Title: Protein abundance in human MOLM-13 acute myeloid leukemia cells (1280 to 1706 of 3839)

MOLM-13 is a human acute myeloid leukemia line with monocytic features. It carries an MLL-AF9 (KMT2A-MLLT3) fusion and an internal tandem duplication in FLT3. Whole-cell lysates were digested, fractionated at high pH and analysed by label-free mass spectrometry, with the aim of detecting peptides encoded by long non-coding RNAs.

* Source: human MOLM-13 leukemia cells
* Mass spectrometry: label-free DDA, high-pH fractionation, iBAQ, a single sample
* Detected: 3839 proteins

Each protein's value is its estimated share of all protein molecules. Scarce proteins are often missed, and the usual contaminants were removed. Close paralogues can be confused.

1280. POP4, Ribonuclease P protein subunit p29 | 57 ppm
1281. TOE1, Target of EGR1 protein 1 | 57 ppm
1282. EIF2B2, Translation initiation factor eIF2B subunit beta | 57 ppm
1283. KYAT3, Kynurenine--oxoglutarate transaminase 3 | 57 ppm
1284. DFFA, DNA fragmentation factor subunit alpha | 57 ppm
1285. DIAPH1, Protein diaphanous homolog 1 | 57 ppm
1286. RPF2, Ribosome production factor 2 homolog | 56 ppm
1287. HPCAL1/HPCA, Hippocalcin-like protein 1 | 56 ppm
1288. CARS2, Probable cysteine--tRNA ligase, mitochondrial | 56 ppm
1289. NOL7, U3 small nucleolar RNA-associated protein NOL7 | 56 ppm
1290. FKBP5, Peptidyl-prolyl cis-trans isomerase FKBP5 | 56 ppm
1291. PRMT3, Protein arginine N-methyltransferase 3 | 56 ppm
1292. SAMM50, Sorting and assembly machinery component 50 homolog | 56 ppm
1293. NAMPT, Nicotinamide phosphoribosyltransferase | 56 ppm
1294. KIF2A, Kinesin-like protein KIF2A | 56 ppm
1295. AHSA1, Activator of 90 kDa heat shock protein ATPase homolog 1 | 55 ppm
1296. B4DXB9, Serine--tRNA ligase, mitochondrial | 55 ppm
1297. ARHGEF6, Rho guanine nucleotide exchange factor 6 | 55 ppm
1298. MPZL1, Myelin protein zero-like protein 1 | 55 ppm
1299. PDE12, 2',5'-phosphodiesterase 12 | 55 ppm
1300. INTS6, Integrator complex subunit 6 | 55 ppm
1301. MAPKAPK2, MAP kinase-activated protein kinase 2 | 55 ppm
1302. PPA2, Inorganic pyrophosphatase 2, mitochondrial | 55 ppm
1303. CERS2, Ceramide synthase 2 | 55 ppm
1304. HADH, Hydroxyacyl-coenzyme A dehydrogenase, mitochondrial | 54 ppm
1305. RFTN1, Raftlin | 54 ppm
1306. SUCLG2, Succinate--CoA ligase [GDP-forming] subunit beta, mitochondrial | 54 ppm
1307. MRPS17, Small ribosomal subunit protein uS17m | 54 ppm
1308. MRI1, Methylthioribose-1-phosphate isomerase | 54 ppm
1309. NCAPD2, Condensin complex subunit 1 | 54 ppm
1310. COPS6, COP9 signalosome complex subunit 6 | 54 ppm
1311. P4HA1, Prolyl 4-hydroxylase subunit alpha-1 | 54 ppm
1312. FAF2, FAS-associated factor 2 | 54 ppm
1313. ITGA4, Integrin alpha-4 | 54 ppm
1314. PDCD2, Programmed cell death protein 2 | 54 ppm
1315. MTFP1, Mitochondrial fission process protein 1 | 53 ppm
1316. SNX1, Sorting nexin-1 | 53 ppm
1317. ATAD3A, ATPase family AAA domain-containing protein 3A | 53 ppm
1318. SMARCAL1, SWI/SNF-related matrix-associated actin-dependent regulator of chromatin subfamily A-like protein 1 | 53 ppm
1319. AK4, Adenylate kinase 4, mitochondrial | 53 ppm
1320. PLK1, Serine/threonine-protein kinase PLK1 | 53 ppm
1321. DDX39A, ATP-dependent RNA helicase DDX39A | 53 ppm
1322. MTPAP, Poly(A) RNA polymerase, mitochondrial | 53 ppm
1323. PAXX, Protein PAXX | 53 ppm
1324. PITPNA, Phosphatidylinositol transfer protein alpha isoform | 52 ppm
1325. ARFIP2, Arfaptin-2 | 52 ppm
1326. CDK6, Cyclin-dependent kinase 6 | 52 ppm
1327. VPS26A, Vacuolar protein sorting-associated protein 26A | 52 ppm
1328. MAPK1, Mitogen-activated protein kinase 1 | 52 ppm
1329. CCDC6, Coiled-coil domain-containing protein 6 | 52 ppm
1330. CCNK, Cyclin-K | 52 ppm
1331. ORC4, Origin recognition complex subunit 4 | 52 ppm
1332. AGPAT5, 1-acyl-sn-glycerol-3-phosphate acyltransferase epsilon | 52 ppm
1333. MRPL18, Large ribosomal subunit protein uL18m | 52 ppm
1334. SART1, U4/U6.U5 tri-snRNP-associated protein 1 | 52 ppm
1335. SLC1A5, Neutral amino acid transporter B(0) | 51 ppm
1336. NRDC, Nardilysin | 51 ppm
1337. NOP2, 28S rRNA (cytosine(4447)-C(5))-methyltransferase | 51 ppm
1338. GTF2B, Transcription initiation factor IIB | 51 ppm
1339. MRPS9, Small ribosomal subunit protein uS9m | 51 ppm
1340. SFXN4, Sideroflexin-4 | 51 ppm
1341. DCK, Deoxycytidine kinase | 51 ppm
1342. TXLNA, Alpha-taxilin | 51 ppm
1343. PPP6R3, Serine/threonine-protein phosphatase 6 regulatory subunit 3 | 51 ppm
1344. REXO1, RNA exonuclease 1 homolog | 51 ppm
1345. PSMD10, 26S proteasome non-ATPase regulatory subunit 10 | 51 ppm
1346. DERA, Deoxyribose-phosphate aldolase | 51 ppm
1347. PNN, Pinin | 50 ppm
1348. POLR2B, DNA-directed RNA polymerase II subunit RPB2 | 50 ppm
1349. TBRG4, FAST kinase domain-containing protein 4 | 50 ppm
1350. OSTF1, Osteoclast-stimulating factor 1 | 50 ppm
1351. RSRC1, Serine/Arginine-related protein 53 | 50 ppm
1352. APPL1, DCC-interacting protein 13-alpha | 50 ppm
1353. MARS1, Methionine--tRNA ligase, cytoplasmic | 50 ppm
1354. NUDT16, U8 snoRNA-decapping enzyme | 49 ppm
1355. CLUH, Clustered mitochondria protein homolog | 49 ppm
1356. POR, NADPH--cytochrome P450 reductase | 49 ppm
1357. JAGN1, Protein jagunal homolog 1 | 49 ppm
1358. PSMB4, Proteasome subunit beta type-4 | 49 ppm
1359. DNPH1, 5-hydroxymethyl-dUMP N-hydrolase | 49 ppm
1360. CHEK1, Serine/threonine-protein kinase Chk1 | 49 ppm
1361. GSN, Gelsolin | 49 ppm
1362. EIF3H, Eukaryotic translation initiation factor 3 subunit H | 49 ppm
1363. UTP18, U3 small nucleolar RNA-associated protein 18 homolog | 49 ppm
1364. ATP6V1D, V-type proton ATPase subunit D | 49 ppm
1365. SH3BGRL3, SH3 domain-binding glutamic acid-rich-like protein 3 | 49 ppm
1366. CNPY3, Protein canopy homolog 3 | 49 ppm
1367. SNAPIN, SNARE-associated protein Snapin | 49 ppm
1368. SRM, Spermidine synthase | 48 ppm
1369. SAFB2, Scaffold attachment factor B2 | 48 ppm
1370. PYCR3, Pyrroline-5-carboxylate reductase 3 | 48 ppm
1371. STUB1, E3 ubiquitin-protein ligase CHIP | 48 ppm
1372. RLIG1, RNA ligase 1 | 48 ppm
1373. MRPL37, Large ribosomal subunit protein mL37 | 48 ppm
1374. MBNL1, Muscleblind-like protein 1 | 48 ppm
1375. FNTA, Protein farnesyltransferase/geranylgeranyltransferase type-1 subunit alpha | 48 ppm
1376. GLB1, Beta-galactosidase | 48 ppm
1377. WRNIP1, ATPase WRNIP1 | 48 ppm
1378. ADK, Adenosine kinase | 48 ppm
1379. PTP4A2/PTP4A1, Protein tyrosine phosphatase type IVA 2 | 48 ppm
1380. PRPF38B, Pre-mRNA-splicing factor 38B | 48 ppm
1381. GCN1, Stalled ribosome sensor GCN1 | 47 ppm
1382. SCLY, Selenocysteine lyase | 47 ppm
1383. MED20, Mediator of RNA polymerase II transcription subunit 20 | 47 ppm
1384. POP5, Ribonuclease P/MRP protein subunit POP5 | 47 ppm
1385. PIGS, GPI-anchor transamidase component PIGS | 47 ppm
1386. HP1BP3, Heterochromatin protein 1-binding protein 3 | 47 ppm
1387. TMEM43, Transmembrane protein 43 | 47 ppm
1388. NCLN, BOS complex subunit NCLN | 47 ppm
1389. TIMM10, Mitochondrial import inner membrane translocase subunit Tim10 | 47 ppm
1390. PDS5A, Sister chromatid cohesion protein PDS5 homolog A | 47 ppm
1391. EEFSEC, Selenocysteine-specific elongation factor | 47 ppm
1392. VTA1, Vacuolar protein sorting-associated protein VTA1 homolog | 47 ppm
1393. PTBP3, Polypyrimidine tract-binding protein 3 | 47 ppm
1394. ZNF326, DBIRD complex subunit ZNF326 | 47 ppm
1395. EPS15L1, Epidermal growth factor receptor substrate 15-like 1 | 47 ppm
1396. SEPHS1, Selenide, water dikinase 1 | 47 ppm
1397. FLNB, Filamin-B | 47 ppm
1398. TAF6, Transcription initiation factor TFIID subunit 6 | 47 ppm
1399. PRKAA1, 5'-AMP-activated protein kinase catalytic subunit alpha-1 | 47 ppm
1400. RAPGEF1, Rap guanine nucleotide exchange factor 1 | 46 ppm
1401. INPP5D, Phosphatidylinositol 3,4,5-trisphosphate 5-phosphatase 1 | 46 ppm
1402. RAB21, Ras-related protein Rab-21 | 46 ppm
1403. MRPS18A, Large ribosomal subunit protein mL66 | 46 ppm
1404. ADAR, Double-stranded RNA-specific adenosine deaminase | 46 ppm
1405. SLC25A12, Electrogenic aspartate/glutamate antiporter SLC25A12, mitochondrial | 46 ppm
1406. RBM12, RNA-binding protein 12 | 46 ppm
1407. SNRPA, U1 small nuclear ribonucleoprotein A | 46 ppm
1408. NUDT19, Acyl-coenzyme A diphosphatase NUDT19 | 45 ppm
1409. CLIC4, Chloride intracellular channel protein 4 | 45 ppm
1410. TAB1, TGF-beta-activated kinase 1 and MAP3K7-binding protein 1 | 45 ppm
1411. BCLAF1, Bcl-2-associated transcription factor 1 | 45 ppm
1412. RDX, Radixin | 45 ppm
1413. THUMPD1, THUMP domain-containing protein 1 | 45 ppm
1414. PPP3CB, Serine/threonine-protein phosphatase 2B catalytic subunit beta isoform | 45 ppm
1415. FXR1, RNA-binding protein FXR1 | 45 ppm
1416. PARVB, Beta-parvin | 45 ppm
1417. ATG3, Ubiquitin-like-conjugating enzyme ATG3 | 45 ppm
1418. PNO1, RNA-binding protein PNO1 | 45 ppm
1419. RRP12, RRP12-like protein | 45 ppm
1420. ECPAS, Proteasome adapter and scaffold protein ECM29 | 45 ppm
1421. DTYMK, Thymidylate kinase | 45 ppm
1422. TOP1, DNA topoisomerase 1 | 44 ppm
1423. PRPSAP1, Phosphoribosyl pyrophosphate synthase-associated protein 1 | 44 ppm
1424. PALS2, Protein PALS2 | 44 ppm
1425. IRF2BP2, Interferon regulatory factor 2-binding protein 2 | 44 ppm
1426. GFPT1, Glutamine--fructose-6-phosphate aminotransferase [isomerizing] 1 | 44 ppm
1427. NHLRC2, NHL repeat-containing protein 2 | 44 ppm
1428. RASAL3, RAS protein activator like-3 | 44 ppm
1429. NADSYN1, Glutamine-dependent NAD(+) synthetase | 44 ppm
1430. ASH2L, Set1/Ash2 histone methyltransferase complex subunit ASH2 | 44 ppm
1431. SDAD1, Protein SDA1 homolog | 44 ppm
1432. RABGGTB, Geranylgeranyl transferase type-2 subunit beta | 44 ppm
1433. TOP2A, DNA topoisomerase 2-alpha | 44 ppm
1434. NSUN5, 28S rRNA (cytosine-C(5))-methyltransferase | 44 ppm
1435. PCBD2, Pterin-4-alpha-carbinolamine dehydratase 2 | 43 ppm
1436. COMMD9, COMM domain-containing protein 9 | 43 ppm
1437. SPTLC2, Serine palmitoyltransferase 2 | 43 ppm
1438. SPTBN1, Spectrin beta chain, non-erythrocytic 1 | 43 ppm
1439. RO60, RNA-binding protein RO60 | 43 ppm
1440. PSMC4, 26S proteasome regulatory subunit 6B | 43 ppm
1441. MRPS35, Small ribosomal subunit protein mS35 | 43 ppm
1442. POLR2I, DNA-directed RNA polymerase II subunit RPB9 | 43 ppm
1443. PDXP, Chronophin | 43 ppm
1444. HSPA14, Heat shock 70 kDa protein 14 | 43 ppm
1445. TST, Thiosulfate sulfurtransferase | 43 ppm
1446. SDF2L1, Stromal cell-derived factor 2-like protein 1 | 43 ppm
1447. RASGRP2, RAS guanyl-releasing protein 2 | 43 ppm
1448. IL2RG, Cytokine receptor common subunit gamma | 43 ppm
1449. BRIX1, Ribosome biogenesis protein BRX1 homolog | 43 ppm
1450. KIAA1143, Uncharacterized protein KIAA1143 | 43 ppm
1451. DARS2, Aspartate--tRNA ligase, mitochondrial | 43 ppm
1452. SATB1, DNA-binding protein SATB1 | 43 ppm
1453. BYSL, Bystin | 43 ppm
1454. POLR1F, DNA-directed RNA polymerase I subunit RPA43 | 42 ppm
1455. SCFD1, Sec1 family domain-containing protein 1 | 42 ppm
1456. DHRS4, Dehydrogenase/reductase SDR family member 4 | 42 ppm
1457. NCAPG, Condensin complex subunit 3 | 42 ppm
1458. STAT5A, Signal transducer and activator of transcription 5A | 42 ppm
1459. LARP1, La-related protein 1 | 42 ppm
1460. HMBOX1, Homeobox-containing protein 1 | 42 ppm
1461. ANGEL2, Protein angel homolog 2 | 42 ppm
1462. TIMM50, Mitochondrial import inner membrane translocase subunit TIM50 | 42 ppm
1463. SRPK1, SRSF protein kinase 1 | 42 ppm
1464. CALU, Calumenin | 42 ppm
1465. UNC45A, Protein unc-45 homolog A | 42 ppm
1466. MCTS1, Malignant T-cell-amplified sequence 1 | 42 ppm
1467. DDX24, ATP-dependent RNA helicase DDX24 | 42 ppm
1468. ASNS, Asparagine synthetase [glutamine-hydrolyzing] | 41 ppm
1469. SEPHS2, Selenide, water dikinase 2 | 41 ppm
1470. ACACA, Acetyl-CoA carboxylase 1 | 41 ppm
1471. PPP4R3A, Serine/threonine-protein phosphatase 4 regulatory subunit 3A | 41 ppm
1472. ARPC1B, Actin related protein 2/3 complex subunit 1B | 41 ppm
1473. RCL1, RNA 3'-terminal phosphate cyclase-like protein | 41 ppm
1474. CHD4, Chromodomain-helicase-DNA-binding protein 4 | 41 ppm
1475. C1orf52, UPF0690 protein C1orf52 | 41 ppm
1476. CLPB, Mitochondrial disaggregase | 41 ppm
1477. CLINT1, Clathrin interactor 1 | 41 ppm
1478. HAUS2, HAUS augmin-like complex subunit 2 | 41 ppm
1479. MRPL39, Large ribosomal subunit protein mL39 | 41 ppm
1480. ISOC1, Isochorismatase domain-containing protein 1 | 41 ppm
1481. THOC6, THO complex subunit 6 | 40 ppm
1482. LPCAT1, Lysophosphatidylcholine acyltransferase 1 | 40 ppm
1483. NUP155, Nuclear pore complex protein Nup155 | 40 ppm
1484. IFI16, Gamma-interferon-inducible protein 16 | 40 ppm
1485. QTRT1, Queuine tRNA-ribosyltransferase catalytic subunit 1 | 40 ppm
1486. ABI1, Abl interactor 1 | 40 ppm
1487. CUL2, Cullin-2 | 40 ppm
1488. SEC31A, Protein transport protein Sec31A | 40 ppm
1489. AGK, Acylglycerol kinase, mitochondrial | 40 ppm
1490. AP1G1, AP-1 complex subunit gamma-1 | 40 ppm
1491. RPS6KA1, Ribosomal protein S6 kinase alpha-1 | 40 ppm
1492. CUL5, Cullin-5 | 40 ppm
1493. NMRAL1, NmrA-like family domain-containing protein 1 | 40 ppm
1494. KPNA6/KPNA5, Importin subunit alpha-7 | 40 ppm
1495. SENP3, Sentrin-specific protease 3 | 40 ppm
1496. NUFIP2, FMR1-interacting protein NUFIP2 | 40 ppm
1497. DNMT1, DNA (cytosine-5)-methyltransferase 1 | 40 ppm
1498. EIF2AK2, Interferon-induced, double-stranded RNA-activated protein kinase | 40 ppm
1499. MTSS1, Protein MTSS 1 | 40 ppm
1500. SRBD1, S1 RNA-binding domain-containing protein 1 | 39 ppm
1501. PPP4C, Serine/threonine-protein phosphatase 4 catalytic subunit | 39 ppm
1502. IKBKG, NF-kappa-B essential modulator | 39 ppm
1503. EWSR1, RNA-binding protein EWS | 39 ppm
1504. PLRG1, Pleiotropic regulator 1 | 39 ppm
1505. HK1, Hexokinase-1 | 39 ppm
1506. BCL7C, B-cell CLL/lymphoma 7 protein family member C | 39 ppm
1507. MAGOH/MAGOHB, Protein mago nashi homolog | 39 ppm
1508. RRP1, Ribosomal RNA processing protein 1 homolog A | 39 ppm
1509. LSP1, Lymphocyte-specific protein 1 | 39 ppm
1510. WTAP, Pre-mRNA-splicing regulator WTAP | 39 ppm
1511. YTHDF2, YTH domain-containing family protein 2 | 39 ppm
1512. EXOSC10, Exosome complex component 10 | 39 ppm
1513. SMYD3, Histone-lysine N-methyltransferase SMYD3 | 39 ppm
1514. ITGA5, Integrin alpha-5 | 39 ppm
1515. HMOX2, Heme oxygenase 2 | 39 ppm
1516. CRAT, Carnitine O-acetyltransferase | 39 ppm
1517. SNX17, Sorting nexin-17 | 39 ppm
1518. PRIM2, DNA primase large subunit | 39 ppm
1519. ZC3HAV1, Zinc finger CCCH-type antiviral protein 1 | 38 ppm
1520. PFKM, ATP-dependent 6-phosphofructokinase, muscle type | 38 ppm
1521. SEPTIN5, Septin-5 | 38 ppm
1522. PSMD5, 26S proteasome non-ATPase regulatory subunit 5 | 38 ppm
1523. STING1, Stimulator of interferon genes protein | 38 ppm
1524. HSPA13, Heat shock 70 kDa protein 13 | 38 ppm
1525. HMG20A, High mobility group protein 20A | 38 ppm
1526. SPTAN1, Spectrin alpha chain, non-erythrocytic 1 | 38 ppm
1527. RBM10, RNA-binding protein 10 | 38 ppm
1528. GRK2, Beta-adrenergic receptor kinase 1 | 38 ppm
1529. MPI, Mannose-6-phosphate isomerase | 38 ppm
1530. HAX1, HCLS1-associated protein X-1 | 38 ppm
1531. NOMO2/NOMO3/NOMO1, BOS complex subunit NOMO2 | 38 ppm
1532. PPT2, Lysosomal thioesterase PPT2 | 38 ppm
1533. UFD1, Ubiquitin recognition factor in ER-associated degradation protein 1 | 38 ppm
1534. MGAT1, Alpha-1,3-mannosyl-glycoprotein 2-beta-N-acetylglucosaminyltransferase | 38 ppm
1535. MRPS25, Small ribosomal subunit protein mS25 | 37 ppm
1536. PPM1B, Protein phosphatase 1B | 37 ppm
1537. TPP1, Tripeptidyl-peptidase 1 | 37 ppm
1538. TLE3, Transducin-like enhancer protein 3 | 37 ppm
1539. ATP2A3, Sarcoplasmic/endoplasmic reticulum calcium ATPase 3 | 37 ppm
1540. GORASP2, Golgi reassembly-stacking protein 2 | 37 ppm
1541. PSMG3, Proteasome assembly chaperone 3 | 37 ppm
1542. SMC3, Structural maintenance of chromosomes protein 3 | 37 ppm
1543. SHOC2, Leucine-rich repeat protein SHOC-2 | 37 ppm
1544. BCKDHA, 2-oxoisovalerate dehydrogenase subunit alpha, mitochondrial | 37 ppm
1545. NUSAP1, Nucleolar and spindle-associated protein 1 | 37 ppm
1546. GNAQ, Guanine nucleotide-binding protein G(q) subunit alpha | 37 ppm
1547. PARN, Poly(A)-specific ribonuclease PARN | 37 ppm
1548. IGF2BP2, Insulin-like growth factor 2 mRNA-binding protein 2 | 37 ppm
1549. NOSIP, Nitric oxide synthase-interacting protein | 37 ppm
1550. AAAS, Aladin | 37 ppm
1551. CUL4A, Cullin-4A | 37 ppm
1552. MAPRE2, Microtubule-associated protein RP/EB family member 2 | 37 ppm
1553. IDE, Insulin-degrading enzyme | 37 ppm
1554. TIMM44, Mitochondrial import inner membrane translocase subunit TIM44 | 37 ppm
1555. WDR82, WD repeat-containing protein 82 | 36 ppm
1556. CCAR1, Cell division cycle and apoptosis regulator protein 1 | 36 ppm
1557. LAMTOR3, Ragulator complex protein LAMTOR3 | 36 ppm
1558. PDCD11, Protein RRP5 homolog | 36 ppm
1559. TACC1, Transforming acidic coiled-coil-containing protein 1 | 36 ppm
1560. CPSF2, Cleavage and polyadenylation specificity factor subunit 2 | 36 ppm
1561. RPAP3, RNA polymerase II-associated protein 3 | 36 ppm
1562. YRDC, Threonylcarbamoyl-AMP synthase | 36 ppm
1563. ZC3H11A/ZC3H11B, Zinc finger CCCH domain-containing protein 11A | 36 ppm
1564. PSMD8, 26S proteasome non-ATPase regulatory subunit 8 | 36 ppm
1565. GMPPA, Mannose-1-phosphate guanylyltransferase regulatory subunit alpha | 36 ppm
1566. RAE1, mRNA export factor RAE1 | 36 ppm
1567. SMAP1, Stromal membrane-associated protein 1 | 36 ppm
1568. TWF2, Twinfilin-2 | 36 ppm
1569. DNAJC5, DnaJ homolog subfamily C member 5 | 36 ppm
1570. DDI2, Protein DDI1 homolog 2 | 36 ppm
1571. HDAC1, Histone deacetylase 1 | 36 ppm
1572. RBM5, RNA-binding protein 5 | 35 ppm
1573. MSH2, DNA mismatch repair protein Msh2 | 35 ppm
1574. PDHX, Pyruvate dehydrogenase protein X component, mitochondrial | 35 ppm
1575. PBK, Lymphokine-activated killer T-cell-originated protein kinase | 35 ppm
1576. SMAD3/SMAD2, Mothers against decapentaplegic homolog 3 | 35 ppm
1577. PHC2, Polyhomeotic-like protein 2 | 35 ppm
1578. CDK7, Cyclin-dependent kinase 7 | 35 ppm
1579. CDK5RAP2, CDK5 regulatory subunit-associated protein 2 | 35 ppm
1580. DDX56, Probable ATP-dependent RNA helicase DDX56 | 35 ppm
1581. MPHOSPH10, U3 small nucleolar ribonucleoprotein protein MPP10 | 35 ppm
1582. IWS1, Protein IWS1 homolog | 35 ppm
1583. PUM1, Pumilio homolog 1 | 35 ppm
1584. EPS15, Epidermal growth factor receptor substrate 15 | 35 ppm
1585. OGFOD1, Prolyl 3-hydroxylase OGFOD1 | 35 ppm
1586. SMARCE1, SWI/SNF-related matrix-associated actin-dependent regulator of chromatin subfamily E member 1 | 35 ppm
1587. OGT, UDP-N-acetylglucosamine--peptide N-acetylglucosaminyltransferase 110 kDa subunit | 35 ppm
1588. SCAMP1, Secretory carrier-associated membrane protein 1 | 35 ppm
1589. ARMC6, Armadillo repeat-containing protein 6 | 35 ppm
1590. CLPTM1, Putative lipid scramblase CLPTM1 | 35 ppm
1591. SLC38A5, Sodium-coupled neutral amino acid transporter 5 | 35 ppm
1592. SQSTM1, Sequestosome-1 | 35 ppm
1593. DOCK2, Dedicator of cytokinesis protein 2 | 34 ppm
1594. GABPA, GA-binding protein alpha chain | 34 ppm
1595. GPX4, Phospholipid hydroperoxide glutathione peroxidase GPX4 | 34 ppm
1596. ITGAL, Integrin alpha-L | 34 ppm
1597. ATG16L1, Autophagy-related protein 16-1 | 34 ppm
1598. UBE4A, Ubiquitin conjugation factor E4 A | 34 ppm
1599. CPSF1, Cleavage and polyadenylation specificity factor subunit 1 | 34 ppm
1600. UFL1, E3 UFM1-protein ligase 1 | 34 ppm
1601. RNF2, E3 ubiquitin-protein ligase RING2 | 34 ppm
1602. ACADVL, Very long-chain specific acyl-CoA dehydrogenase, mitochondrial | 34 ppm
1603. PDXDC1, Pyridoxal-dependent decarboxylase domain-containing protein 1 | 34 ppm
1604. GIT1, ARF GTPase-activating protein GIT1 | 34 ppm
1605. SEC24C, Protein transport protein Sec24C | 34 ppm
1606. CHMP1A, Charged multivesicular body protein 1A | 34 ppm
1607. QRICH1, Transcriptional regulator QRICH1 | 34 ppm
1608. UTP15, U3 small nucleolar RNA-associated protein 15 homolog | 34 ppm
1609. CDCA8, Borealin | 34 ppm
1610. IRAK1, Interleukin-1 receptor-associated kinase 1 | 34 ppm
1611. NELFA, Negative elongation factor A | 34 ppm
1612. UBR7, Putative E3 ubiquitin-protein ligase UBR7 | 34 ppm
1613. BRMS1, Breast cancer metastasis-suppressor 1 | 33 ppm
1614. LRRFIP1, Leucine-rich repeat flightless-interacting protein 1 | 33 ppm
1615. VASP, Vasodilator-stimulated phosphoprotein | 33 ppm
1616. NSUN4, 5-cytosine rRNA methyltransferase NSUN4 | 33 ppm
1617. ELMO1, Engulfment and cell motility protein 1 | 33 ppm
1618. CDC73, Parafibromin | 33 ppm
1619. TMEM205, Transmembrane protein 205 | 33 ppm
1620. THOC1, THO complex subunit 1 | 33 ppm
1621. GSK3A, Glycogen synthase kinase-3 alpha | 33 ppm
1622. AATF, Protein AATF | 33 ppm
1623. XPNPEP1, Xaa-Pro aminopeptidase 1 | 33 ppm
1624. NUP107, Nuclear pore complex protein Nup107 | 33 ppm
1625. GALE, UDP-glucose 4-epimerase | 33 ppm
1626. ACIN1, Apoptotic chromatin condensation inducer in the nucleus | 33 ppm
1627. MTX2, Metaxin-2 | 33 ppm
1628. CHCHD3, MICOS complex subunit MIC19 | 33 ppm
1629. DPM1, Dolichol-phosphate mannosyltransferase subunit 1 | 33 ppm
1630. EMC8, ER membrane protein complex subunit 8 | 33 ppm
1631. PIH1D1, PIH1 domain-containing protein 1 | 33 ppm
1632. ELAC2, Zinc phosphodiesterase ELAC protein 2 | 33 ppm
1633. SACM1L, Phosphatidylinositol-3-phosphatase SAC1 | 32 ppm
1634. LSS, Lanosterol synthase | 32 ppm
1635. FLII, Protein flightless-1 homolog | 32 ppm
1636. AP3M1, AP-3 complex subunit mu-1 | 32 ppm
1637. EPB41L2, Band 4.1-like protein 2 | 32 ppm
1638. PRAM1, PML-RARA-regulated adapter molecule 1 | 32 ppm
1639. CXXC1, CXXC-type zinc finger protein 1 | 32 ppm
1640. DIPK2A, Divergent protein kinase domain 2A | 32 ppm
1641. ZNF598, E3 ubiquitin-protein ligase ZNF598 | 32 ppm
1642. NCAPH, Condensin complex subunit 2 | 32 ppm
1643. DCP2, m7GpppN-mRNA hydrolase | 32 ppm
1644. ACSF3, Malonate--CoA ligase ACSF3, mitochondrial | 32 ppm
1645. SEPT7, Septin-7 | 32 ppm
1646. BZW1, eIF5-mimic protein 2 | 32 ppm
1647. SNX5, Sorting nexin-5 | 32 ppm
1648. EEA1, Early endosome antigen 1 | 32 ppm
1649. ARRB2, Beta-arrestin-2 | 32 ppm
1650. EIF2B3, Translation initiation factor eIF2B subunit gamma | 32 ppm
1651. SERPINH1, Serpin H1 | 32 ppm
1652. TFCP2, Alpha-globin transcription factor CP2 | 32 ppm
1653. XRN2, 5'-3' exoribonuclease 2 | 32 ppm
1654. BCAP31, B-cell receptor-associated protein 31 | 32 ppm
1655. ATAD1, Outer mitochondrial transmembrane helix translocase | 31 ppm
1656. NCBP2AS2, Protein NCBP2AS2 | 31 ppm
1657. STAU2, Double-stranded RNA-binding protein Staufen homolog 2 | 31 ppm
1658. PITHD1, PITH domain-containing protein 1 | 31 ppm
1659. KIF4A, Chromosome-associated kinesin KIF4A | 31 ppm
1660. FECH, Ferrochelatase, mitochondrial | 31 ppm
1661. RMDN3, Regulator of microtubule dynamics protein 3 | 31 ppm
1662. NDUFAF4, NADH dehydrogenase [ubiquinone] 1 alpha subcomplex assembly factor 4 | 31 ppm
1663. NUP133, Nuclear pore complex protein Nup133 | 31 ppm
1664. ALDH1B1, Aldehyde dehydrogenase X, mitochondrial | 31 ppm
1665. MRPS12, Small ribosomal subunit protein uS12m | 31 ppm
1666. ARF6, ADP-ribosylation factor 6 | 31 ppm
1667. PTPMT1, Phosphatidylglycerophosphatase and protein-tyrosine phosphatase 1 | 31 ppm
1668. EIF4B, Eukaryotic translation initiation factor 4B | 31 ppm
1669. TRIM21, E3 ubiquitin-protein ligase TRIM21 | 31 ppm
1670. MPP1, 55 kDa erythrocyte membrane protein | 31 ppm
1671. TES, Testin | 31 ppm
1672. KLC4, Kinesin light chain 4 | 31 ppm
1673. LRRFIP2, Leucine-rich repeat flightless-interacting protein 2 | 31 ppm
1674. YTHDF3, YTH domain-containing family protein 3 | 30 ppm
1675. NOP53, Ribosome biogenesis protein NOP53 | 30 ppm
1676. LACTB2, Endoribonuclease LACTB2 | 30 ppm
1677. CAMK2G/CAMK2B, Calcium/calmodulin-dependent protein kinase type II subunit gamma | 30 ppm
1678. CHAC2, Glutathione-specific gamma-glutamylcyclotransferase 2 | 30 ppm
1679. OGDH, 2-oxoglutarate dehydrogenase complex component E1 | 30 ppm
1680. ABCB10, ATP-binding cassette sub-family B member 10, mitochondrial | 30 ppm
1681. SPTA1, Spectrin alpha chain, erythrocytic 1 | 30 ppm
1682. PFDN6, Prefoldin subunit 6 | 30 ppm
1683. EMC1, ER membrane protein complex subunit 1 | 30 ppm
1684. PKN1, Serine/threonine-protein kinase N1 | 30 ppm
1685. NCK1, SH2/SH3 adapter protein NCK1 | 30 ppm
1686. PIGK, GPI-anchor transamidase | 30 ppm
1687. PAPSS1, Bifunctional 3'-phosphoadenosine 5'-phosphosulfate synthase 1 | 30 ppm
1688. CTU1, Cytoplasmic tRNA 2-thiolation protein 1 | 30 ppm
1689. NUP205, Nuclear pore complex protein Nup205 | 29 ppm
1690. NOLC1, Nucleolar and coiled-body phosphoprotein 1 | 29 ppm
1691. STRN, Striatin | 29 ppm
1692. MED17, Mediator of RNA polymerase II transcription subunit 17 | 29 ppm
1693. VPS45, Vacuolar protein sorting-associated protein 45 | 29 ppm
1694. AMFR, E3 ubiquitin-protein ligase AMFR | 29 ppm
1695. SMARCA4, SWI/SNF-related matrix-associated actin-dependent regulator of chromatin subfamily A member 4 | 29 ppm
1696. TOMM34, Mitochondrial import receptor subunit TOM34 | 29 ppm
1697. RPL36AL/RPL36A, Ribosomal protein eL42-like | 29 ppm
1698. MVK, Mevalonate kinase | 29 ppm
1699. PLOD1, Procollagen-lysine,2-oxoglutarate 5-dioxygenase 1 | 29 ppm
1700. PWP2, Periodic tryptophan protein 2 homolog | 29 ppm
1701. LAMTOR2, Ragulator complex protein LAMTOR2 | 29 ppm
1702. MRPL22, Large ribosomal subunit protein uL22m | 29 ppm
1703. ECI2, Enoyl-CoA delta isomerase 2 | 29 ppm
1704. POLD3, DNA polymerase delta subunit 3 | 29 ppm
1705. SNAP23, Synaptosomal-associated protein 23 | 29 ppm
1706. WDR3, WD repeat-containing protein 3 | 29 ppm